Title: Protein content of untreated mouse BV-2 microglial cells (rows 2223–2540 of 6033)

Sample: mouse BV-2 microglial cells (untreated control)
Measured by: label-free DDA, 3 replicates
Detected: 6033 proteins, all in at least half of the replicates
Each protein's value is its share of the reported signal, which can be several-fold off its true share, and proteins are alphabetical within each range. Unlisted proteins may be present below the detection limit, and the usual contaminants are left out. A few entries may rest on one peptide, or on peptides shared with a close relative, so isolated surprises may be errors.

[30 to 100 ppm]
Aamp Angio-associated migratory protein [J3QN89]
Abcb1b ATP-dependent translocase ABCB1 [P06795]
Abhd11 sn-1-specific diacylglycerol lipase ABHD11 [Q8K4F5]
Acod1 Cis-aconitate decarboxylase [A0A0R4J027]
Adat1 tRNA-specific adenosine deaminase 1 [Q9JHI2]
Ahsa2 Activator of 90 kDa heat shock protein ATPase homolog 2 [Q8N9S3]
Aip AH receptor-interacting protein [O08915]
Alcam CD166 antigen [Q61490]
Ap2a2 AP-2 complex subunit alpha-2 [P17427]
Ap3m1 AP-3 complex subunit mu-1 [Q9JKC8]
Apbb1ip Amyloid beta A4 precursor protein-binding family B member 1-interacting protein [Q8R5A3]
Apool MICOS complex subunit Mic27 [Q78IK4]
Arfgap1 ADP-ribosylation factor GTPase-activating protein 1 [Q9EPJ9]
Arhgap21 Rho GTPase-activating protein 21 [Q6DFV3]
Arhgef7 Rho guanine nucleotide exchange factor 7 [Q9ES28]
Arid1a AT-rich interactive domain-containing protein 1A [E9QAQ7]
Arl6ip1 ADP-ribosylation factor-like protein 6-interacting protein 1 [Q9JKW0]
Armc1 Armadillo repeat-containing protein 1 [Q9D7A8]
Armc6 Armadillo repeat-containing protein 6 [Q8BNU0]
Arsb Arylsulfatase B [P50429]
Asrgl1 Isoaspartyl peptidase/L-asparaginase [Q8C0M9]
Atad1 Outer mitochondrial transmembrane helix translocase [Q9D5T0]
Atg3 Ubiquitin-like-conjugating enzyme ATG3 [Q9CPX6]
Baz1a Bromodomain adjacent to zinc finger domain protein 1A [O88379]
Brd2 Bromodomain-containing protein 2 [Q7JJ13]
Bub1b Mitotic checkpoint serine/threonine-protein kinase BUB1 beta [Q9Z1S0]
Cab39 Calcium-binding protein 39 [Q06138]
Camk1 Calcium/calmodulin-dependent protein kinase type 1 [Q91YS8]
Cbl E3 ubiquitin-protein ligase CBL [P22682]
Ccdc167 Coiled-coil domain-containing protein 167 [Q9D162]
Ccdc47 PAT complex subunit CCDC47 [Q9D024]
Ccdc90b Coiled-coil domain-containing protein 90B, mitochondrial [Q8C3X2]
Ccnt1 Cyclin-T1 [Q9QWV9]
Cd2ap CD2-associated protein [Q9JLQ0]
Cdc42se2 CDC42 small effector protein 2 [Q8BGH7]
Cdca7 Cell division cycle-associated protein 7 [Q9D0M2]
Cdk18 Cyclin-dependent kinase 18 [Q04899]
Cenatac Centrosomal AT-AC splicing factor [Q4VA36]
Cep350 Centrosome-associated protein 350 [E9Q309]
Chmp1a Charged multivesicular body protein 1a [Q921W0]
Chmp2a Charged multivesicular body protein 2a [Q9DB34]
Chordc1 Cysteine and histidine-rich domain-containing protein 1 [Q9D1P4]
Clip1 CAP-Gly domain-containing linker protein 1 [Q922J3]
Cmas N-acylneuraminate cytidylyltransferase [Q99KK2]
Cnot1 CCR4-NOT transcription complex subunit 1 [Q6ZQ08]
Cnot3 CCR4-NOT transcription complex subunit 3 [Q8K0V4]
Copz1 Coatomer subunit zeta-1 [P61924]
Coro1b Coronin-1B [Q9WUM3]
Creb1 Cyclic AMP-responsive element-binding protein 1 [Q01147]
Csnk1a1 Casein kinase I isoform alpha [E9Q2U6]
Csnk2a2 Casein kinase II subunit alpha' [O54833]
Cst3 Cystatin-C [P21460]
Ctps2 CTP synthase 2 [P70303]
Ctu2 Cytoplasmic tRNA 2-thiolation protein 2 [Q3U308]
Cuedc2 CUE domain-containing protein 2 [Q9CXX9]
Cul2 Cullin-2 [Q9D4H8]
Cwc15 Spliceosome-associated protein CWC15 homolog [Q9JHS9]
Dcun1d5 DCN1-like protein 5 [Q9CXV9]
Ddt D-dopachrome decarboxylase [O35215]
Ddx20 Probable ATP-dependent RNA helicase DDX20 [Q9JJY4]
Ddx31 ATP-dependent DNA helicase DDX31 [Q6NZQ2]
Ddx54 ATP-dependent RNA helicase DDX54 [Q8K4L0]
Dhcr7 7-dehydrocholesterol reductase [O88455]
Dhdh Trans-1,2-dihydrobenzene-1,2-diol dehydrogenase [Q9DBB8]
Dip2c Dip2c protein [B2RQ71]
Disc1 Disrupted in schizophrenia 1 homolog [Q811T9]
Dnaja3 DnaJ homolog subfamily A member 3, mitochondrial [Q99M87]
Dnajb1 DnaJ homolog subfamily B member 1 [Q9QYJ3]
Dnajc17 DnaJ homolog subfamily C member 17 [Q91WT4]
Dock8 Dedicator of cytokinesis protein 8 [Q8C147]
Dohh Deoxyhypusine hydroxylase [Q99LN9]
Dr1 Protein Dr1 [Q91WV0]
Drap1 Dr1-associated corepressor [Q9D6N5]
Echs1 Enoyl-CoA hydratase, mitochondrial [Q8BH95]
Ecpas Proteasome adapter and scaffold protein ECM29 [Q6PDI5]
Eef1e1 Eukaryotic translation elongation factor 1 epsilon-1 [Q9D1M4]
Eef2k Eukaryotic elongation factor 2 kinase [O08796]
Efl1 Elongation factor-like GTPase 1 [Q8C0D5]
Eif3k Eukaryotic translation initiation factor 3 subunit K [Q9DBZ5]
Elp1 Elongator complex protein 1 [Q7TT37]
Elp3 Elongator complex protein 3 [Q9CZX0]
Emc10 ER membrane protein complex subunit 10 [Q3TAS6]
Emc7 Endoplasmic reticulum membrane protein complex subunit 7 [Q9EP72]
Eml2 Echinoderm microtubule-associated protein-like 2 [Q7TNG5]
Epb41 Protein 4.1 [P48193]
Epm2aip1 EPM2A-interacting protein 1 [Q8VEH5]
Erlin2 Erlin-2 [Q8BFZ9]
Erp44 Endoplasmic reticulum resident protein 44 [Q9D1Q6]
Fam107b Protein FAM107B [Q3TGF2]
Fbxo22 F-box only protein 22 [Q78JE5]
Fdx1 Adrenodoxin, mitochondrial [P46656]
Fip1l1 Pre-mRNA 3'-end-processing factor FIP1 [Q9D824]
Fmnl3 Formin-like protein 3 [Q6ZPF4]
Frg1 Protein FRG1 [P97376]
Fxyd5 FXYD domain-containing ion transport regulator 5 [P97808]
Galk2 N-acetylgalactosamine kinase [Q68FH4]
Gdi1 Rab GDP dissociation inhibitor alpha [P50396]
Gemin4 Gem (Nuclear organelle) associated protein 4 [Q6P6L6]
Git1 ARF GTPase-activating protein GIT1 [Q5F258]
Glrx Glutaredoxin-1 [Q9QUH0]
Glrx5 Glutaredoxin-related protein 5, mitochondrial [Q80Y14]
Gm21992 Predicted gene 21992 [F7BGR7]
Gmppb Mannose-1-phosphate guanylyltransferase catalytic subunit beta [Q8BTZ7]
Gna13 Guanine nucleotide-binding protein subunit alpha-13 [P27601]
Gnl1 Guanine nucleotide-binding protein-like 1 [P36916]
Gnl2 Nucleolar GTP-binding protein 2 [Q99LH1]
Gnpat Dihydroxyacetone phosphate acyltransferase [P98192]
Golm1 Golgi membrane protein 1 [Q91XA2]
Gosr1 Golgi SNAP receptor complex member 1 [O88630]
Grsf1 G-rich sequence factor 1 [Q8C5Q4]
Grwd1 Glutamate-rich WD repeat-containing protein 1 [Q810D6]
Gtpbp1 GTP-binding protein 1 [O08582]
Gys1 Glycogen [starch] synthase, muscle [Q9Z1E4]
H1-0 Histone H1.0 [P10922]
H6pd GDH/6PGL endoplasmic bifunctional protein [Q8CFX1]
Hgh1 Protein HGH1 homolog [Q8C3I8]
Hmgn5 High mobility group nucleosome-binding domain-containing protein 5 [Q9JL35]
Hmox1 Heme oxygenase 1 [P14901]
Hpf1 Histone PARylation factor 1 [Q8CFE2]
Hsd17b11 Estradiol 17-beta-dehydrogenase 11 [Q9EQ06]
Icam1 Intercellular adhesion molecule 1 [P13597]
Ifi35 Interferon-induced 35 kDa protein homolog [Q9D8C4]
Igf2bp2 Insulin-like growth factor 2 mRNA-binding protein 2 [Q5SF07]
Ikzf1 DNA-binding protein Ikaros [G5E8H3]
Ilk Scaffold protein ILK [O55222]
Impdh1 Inosine-5'-monophosphate dehydrogenase 1 [P50096]
Irf2bp2 Interferon regulatory factor 2-binding protein 2 [E9Q1P8]
Iscu Iron-sulfur cluster assembly enzyme ISCU [Q9D7P6]
Itgb2 Integrin beta-2 [P11835]
Iws1 Protein IWS1 homolog [Q8C1D8]
Jpt1 Jupiter microtubule associated homolog 1 [P97825]
Kansl3 KAT8 regulatory NSL complex subunit 3 [A2RSY1]
Kdm1a Lysine-specific histone demethylase 1A [Q6ZQ88]
Keap1 Kelch-like ECH-associated protein 1 [Q9Z2X8]
Kif2c Kinesin-like protein KIF2C [Q922S8]
Lamtor3 Ragulator complex protein LAMTOR3 [O88653]
Lgals3bp Galectin-3-binding protein [Q07797]
Lgals9 Galectin-9 [O08573]
Lrrc42 Leucine-rich repeat-containing protein 42 [Q8R2U7]
Lss Lanosterol synthase [Q8BLN5]
Ltn1 E3 ubiquitin-protein ligase listerin [Q6A009]
Ltv1 Protein LTV1 homolog [Q6NSQ7]
Map2k3 Dual specificity mitogen-activated protein kinase kinase 3 [O09110]
Mapk3 Mitogen-activated protein kinase 3 [Q63844]
Mapre2 Microtubule-associated protein RP/EB family member 2 [E9Q6X0]
Mcat Malonyl-CoA-acyl carrier protein transacylase, mitochondrial [Q8R3F5]
Mcl1 Induced myeloid leukemia cell differentiation protein Mcl-1 homolog [P97287]
Mcoln3 Mucolipin-3 [Q8R4F0]
Mef2c Myocyte-specific enhancer factor 2C [A0A0G2JEC2]
Mesd LRP chaperone MESD [Q9ERE7]
Mfap1a/Mfap1b Microfibrillar-associated protein 1A [C0HKD8]
Mia2 Melanoma inhibitory activity protein 2 [H3BKH2]
Micos13 MICOS complex subunit MIC13 [Q8R404]
Mndal Myeloid cell nuclear differentiation antigen-like protein [A0A087WRA4]
Mob4 MOB-like protein phocein [Q6PEB6]
Mpdu1 Mannose-P-dolichol utilization defect 1 [Q8R0J2]
Mrpl11 Large ribosomal subunit protein uL11m [Q9CQF0]
Mrpl21 Large ribosomal subunit protein bL21m [Q9D1N9]
Mrpl39 Large ribosomal subunit protein mL39 [Q9JKF7]
Mrpl40 Large ribosomal subunit protein mL40 [Q9Z2Q5]
Mrpl46 Large ribosomal subunit protein mL46 [Q9EQI8]
Mrpl48 39S ribosomal protein L48, mitochondrial [A0A140LHT6]
Mrps15 Small ribosomal subunit protein uS15m [Q9DC71]
Mrps16 Small ribosomal subunit protein bS16m [Q9CPX7]
Mrps18b Small ribosomal subunit protein mS40 [Q99N84]
Mrps22 Small ribosomal subunit protein mS22 [Q9CXW2]
Mrps27 Small ribosomal subunit protein mS27 [Q8BK72]
Mrps5 Small ribosomal subunit protein uS5m [Q99N87]
Mt1 Metallothionein-1 [P02802]
Mtbp Mdm2-binding protein [Q8BJS8]
Mtrr Methionine synthase reductase [Q8C1A3]
Mvd Diphosphomevalonate decarboxylase [Q99JF5]
Myadm Myeloid-associated differentiation marker [O35682]
Myo5a Unconventional myosin-Va [Q99104]
Ncapg Non-SMC condensin I complex, subunit G [E9PWG6]
Ndrg1 Protein NDRG1 [Q62433]
Ndufa13 NADH dehydrogenase [ubiquinone] 1 alpha subcomplex subunit 13 [Q9ERS2]
Ndufaf2 NADH dehydrogenase [ubiquinone] 1 alpha subcomplex assembly factor 2 [Q59J78]
Ndufb10 NADH dehydrogenase [ubiquinone] 1 beta subcomplex subunit 10 [Q9DCS9]
Ndufb11 NADH dehydrogenase [ubiquinone] 1 beta subcomplex subunit 11, mitochondrial [O09111]
Nhp2 H/ACA ribonucleoprotein complex subunit 2 [Q9CRB2]
Nmi N-myc-interactor [O35309]
Nmnat1 Nicotinamide/nicotinic acid mononucleotide adenylyltransferase 1 [Q9EPA7]
Noc3l Nucleolar complex protein 3 homolog [Q8VI84]
Nol8 Nucleolar protein 8 [E9QKD1]
Nop9 Nucleolar protein 9 [Q8BMC4]
Nostrin Nostrin [Q6WKZ7]
Npc1 NPC intracellular cholesterol transporter 1 [O35604]
Npepl1 Probable aminopeptidase NPEPL1 [Q6NSR8]
Nt5c2 Cytosolic purine 5'-nucleotidase [Q3V1L4]
Nudt9 ADP-ribose pyrophosphatase, mitochondrial [Q8BVU5]
Numb Protein numb homolog [Q9QZS3]
Nup160 Nuclear pore complex protein Nup160 [Q9Z0W3]
Paf1 RNA polymerase II-associated factor 1 homolog [Q8K2T8]
Pank1 Pantothenate kinase 1 [Q8K4K6]
Parl Presenilin-associated rhomboid-like protein, mitochondrial [Q5XJY4]
Parvb Beta-parvin [Q9ES46]
Pbk Lymphokine-activated killer T-cell-originated protein kinase [Q9JJ78]
Pbrm1 Protein polybromo-1 [D3Z1N4]
Pcyt1a Choline-phosphate cytidylyltransferase A [P49586]
Pde12 2',5'-phosphodiesterase 12 [Q3TIU4]
Pfdn1 Prefoldin subunit 1 [Q9CWM4]
Pgrmc2 Membrane-associated progesterone receptor component 2 [Q80UU9]
Phf10 PHD finger protein 10 [Q9D8M7]
Phf3 PHD finger protein 3 [B2RQG2]
Phf6 PHD finger protein 6 [Q9D4J7]
Phyhd1 Phytanoyl-CoA dioxygenase domain-containing protein 1 [D6RIQ3]
Pigt GPI-anchor transamidase component PIGT [Q8BXQ2]
Pik3r1 Phosphatidylinositol 3-kinase regulatory subunit alpha [P26450]
Plaa Phospholipase A-2-activating protein [P27612]
Plk1 Serine/threonine-protein kinase PLK1 [Q07832]
Polr2c DNA-directed RNA polymerase II subunit RPB3 [P97760]
Polr2h DNA-directed RNA polymerases I, II, and III subunit RPABC3 [Q923G2]
Polr3f DNA-directed RNA polymerase III subunit RPC6 [Q921X6]
Pop7 Ribonuclease P protein subunit p20 [Q9DCH2]
Pphln1 Periphilin-1 [Q8K2H1]
Ppm1f Protein phosphatase 1F [Q8CGA0]
Ppp1r11 E3 ubiquitin-protein ligase PPP1R11 [A5A4Y9]
Ppp1r18 Phostensin [Q8BQ30]
Ppp1r9b Neurabin-2 [Q6R891]
Ppp2r5d Serine/threonine-protein phosphatase 2A 56 kDa regulatory subunit [Q91V89]
Ppp4r3b Serine/threonine-protein phosphatase 4 regulatory subunit 3B [Q922R5]
Preb Guanine nucleotide-exchange factor SEC12 [Q9WUQ2]
Prim2 DNA primase large subunit [P33610]
Psmg4 Proteasome assembly chaperone 4 [P0C7N9]
Ptgr1 Prostaglandin reductase 1 [Q91YR9]
Ptpn2 Tyrosine-protein phosphatase non-receptor type 2 [Q06180]
Pwp2 Periodic tryptophan protein 2 homolog [Q8BU03]
Qdpr Dihydropteridine reductase [Q8BVI4]
Rab5a Ras-related protein Rab-5A [Q9CQD1]
Rad21 Double-strand-break repair protein rad21 homolog [Q61550]
Rbm15 RNA-binding protein 15 [Q0VBL3]
Rbm19 Probable RNA-binding protein 19 [Q8R3C6]
Rbm26 RNA-binding protein 26 [Q6NZN0]
Rfc3 Replication factor C subunit 3 [Q8R323]
Rheb GTP-binding protein Rheb [Q921J2]
Rida 2-iminobutanoate/2-iminopropanoate deaminase [P52760]
Sart1 U4/U6.U5 tri-snRNP-associated protein 1 [Q9Z315]
Scaf11 SR-related CTD-associated factor 11 [E9PZM7]
Scaf4 SR-related and CTD-associated factor 4 [Q7TSH6]
Scarb1 Scavenger receptor class B member 1 [Q61009]
Sdad1 Protein SDA1 homolog [Q80UZ2]
Sde2 Splicing regulator SDE2 [Q8K1J5]
Sec24b Sec24-related gene family, member B (S. cerevisiae) [Q80ZX0]
Septin6 Septin-6 [Q9R1T4]
Serhl Serine hydrolase-like protein [Q9EPB5]
Sf3b4 Splicing factor 3B subunit 4 [Q8QZY9]
Sfr1 Swi5-dependent recombination DNA repair protein 1 homolog [Q8BP27]
Sh3gl1 Endophilin-A2 [Q62419]
Ska1 SKA complex subunit 1 [Q9CPV1]
Slc12a4 Solute carrier family 12 member 4 [Q9JIS8]
Slc25a10 Mitochondrial dicarboxylate carrier [Q9QZD8]
Slc25a22 Mitochondrial glutamate carrier 1 [Q9D6M3]
Slc25a36 Solute carrier family 25 member 36 [Q922G0]
Slc35a4 Probable UDP-sugar transporter protein SLC35A4 [A0A087WQH8]
Slc38a1 Sodium-coupled neutral amino acid symporter 1 [Q8K2P7]
Slirp SRA stem-loop-interacting RNA-binding protein, mitochondrial [Q9D8T7]
Slx9 Ribosome biogenesis protein SLX9 homolog [P58468]
Smarcb1 SWI/SNF-related matrix-associated actin-dependent regulator of chromatin subfamily B member 1 [Q9Z0H3]
Smarcd2 SWI/SNF-related matrix-associated actin-dependent regulator of chromatin subfamily D member 2 [Q99JR8]
Smpd4 Sphingomyelin phosphodiesterase 4 [Q6ZPR5]
Snap29 Synaptosomal-associated protein 29 [Q9ERB0]
Spp1 Osteopontin [P10923]
Sri Sorcin [Q6P069]
Srp9 Signal recognition particle 9 kDa protein [P49962]
Srpk2 SRSF protein kinase 2 [A0A0R4J124]
Ssbp1 Single-stranded DNA binding protein 1 [Q8R2K3]
Stam Signal transducing adapter molecule 1 [P70297]
Stxbp2 Syntaxin-binding protein 2 [Q64324]
Syvn1 E3 ubiquitin-protein ligase synoviolin [Q9DBY1]
Taf5l TAF5-like RNA polymerase II p300/CBP-associated factor-associated factor 65 kDa subunit 5L [Q91WQ5]
Taf6l TAF6-like RNA polymerase II p300/CBP-associated factor-associated factor 65 kDa subunit 6L [Q8R2K4]
Taf9 Transcription initiation factor TFIID subunit 9 [Q8VI33]
Tanc1 Protein TANC1 [Q0VGY8]
Tatdn2 TatD DNase domain-containing 2 [B7ZNL9]
Tbrg4 FAST kinase domain-containing protein 4 [Q91YM4]
Tex30 Testis-expressed protein 30 [Q3TUU5]
Thoc6 THO complex subunit 6 homolog [Q5U4D9]
Thumpd3 tRNA (guanine(6)-N(2))-methyltransferase THUMP3 [P97770]
Tigar Fructose-2,6-bisphosphatase TIGAR [Q8BZA9]
Tmed5 Transmembrane emp24 domain-containing protein 5 [Q9CXE7]
Tmem135 Transmembrane protein 135 [Q9CYV5]
Tmem167a Protein kish-A [Q9CR64]
Tmem214 Transmembrane protein 214 [Q8BM55]
Tmem43 Transmembrane protein 43 [Q9DBS1]
Tmod1 Tropomodulin-1 [P49813]
Topbp1 DNA topoisomerase 2-binding protein 1 [Q6ZQF0]
Trappc3 Trafficking protein particle complex subunit 3 [O55013]
Trim33 E3 ubiquitin-protein ligase TRIM33 [Q99PP7]
Trmt61a tRNA (adenine(58)-N(1))-methyltransferase catalytic subunit TRMT61A [Q80XC2]
Trpv2 Transient receptor potential cation channel subfamily V member 2 [Q9WTR1]
Tubg1 Tubulin gamma-1 chain [P83887]
Txn2 Thioredoxin, mitochondrial [P97493]
Tyms Thymidylate synthase [P07607]
Uba5 Ubiquitin-like modifier-activating enzyme 5 [Q8VE47]
Uba6 Ubiquitin-like modifier-activating enzyme 6 [Q8C7R4]
Ube2q1 Ubiquitin-conjugating enzyme E2 Q1 [Q7TSS2]
Ube2t Ubiquitin-conjugating enzyme E2 T [Q9CQ37]
Ubl5 Ubiquitin-like protein 5 [Q9EPV8]
Ubr7 Putative E3 ubiquitin-protein ligase UBR7 [Q8BU04]
Ubxn4 UBX domain containing 2, isoform CRA_a [A0A0R4J078]
Ufc1 Ubiquitin-fold modifier-conjugating enzyme 1 [Q9CR09]
Usp39 Ubiquitin carboxyl-terminal hydrolase 39 [Q3TIX9]
Usp45 Ubiquitin carboxyl-terminal hydrolase 45 [Q8K387]
Vcpip1 Deubiquitinating protein VCPIP1 [Q8CDG3]
Vipas39 Spermatogenesis-defective protein 39 homolog [Q8BGQ1]
Wdr82 WD repeat-containing protein 82 [Q8BFQ4]
Wipi2 WD repeat domain phosphoinositide-interacting protein 2 [Q80W47]
Ylpm1 YLP motif-containing protein 1 [D3YWX2]
Ythdf1 YTH domain-containing family protein 1 [P59326]
Zc3h14 Zinc finger CCCH domain-containing protein 14 [Q8BJ05]
Zc3h18 Zinc finger CCCH domain-containing protein 18 [Q0P678]
Zcchc10 Zinc finger CCHC domain-containing protein 10 [Q9CX48]
Znf148 Zinc finger protein 148 [Q61624]
Znf593 Zinc finger protein 593 [Q9DB42]
Znf622 Cytoplasmic 60S subunit biogenesis factor ZNF622 [Q91VY9]
Znhit6 Box C/D snoRNA protein 1 [Q3UFB2]
Znrd2 Protein ZNRD2 [P56873]